Title: Chromatin proteome of human KBM7 cells after acute dTAG-induced MED14 degradation

MED14 is a central scaffold subunit of Mediator, the coactivator complex that links DNA-bound transcription factors to RNA polymerase II. In these KBM7 leukemia cells, MED14 is fused to a dTAG degron, which lets a small molecule recruit an E3 ubiquitin ligase and quickly destroy the protein. The chromatin fraction of treated cells was compared with that of untreated cells.

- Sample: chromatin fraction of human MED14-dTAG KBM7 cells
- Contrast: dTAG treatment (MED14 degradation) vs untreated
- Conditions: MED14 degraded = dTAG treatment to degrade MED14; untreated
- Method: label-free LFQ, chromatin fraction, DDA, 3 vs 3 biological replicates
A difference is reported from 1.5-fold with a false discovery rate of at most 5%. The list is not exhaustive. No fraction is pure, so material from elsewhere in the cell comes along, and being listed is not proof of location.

Of 3118 proteins compared, none was higher and 3 lower in “MED14 degraded” than in “untreated”.

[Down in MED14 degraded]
{"gene": "MED17", "description": "Mediator of RNA polymerase II transcription subunit 17", "factor": "4.1x", "same direction in": "3/3"}
{"gene": "MED16", "description": "Mediator of RNA polymerase II transcription subunit 16", "factor": "3.6x", "same direction in": "3/3"}
{"gene": "MED4", "description": "Mediator of RNA polymerase II transcription subunit 4", "factor": "2.9x", "same direction in": "3/3"}

Three proteins pass the test for change, all lower and all Mediator subunits (MED17, MED16, MED4), which fits the loss of the MED14 backbone releasing other parts of the complex from chromatin. MED14 itself measures about 3-fold lower but does not pass the test.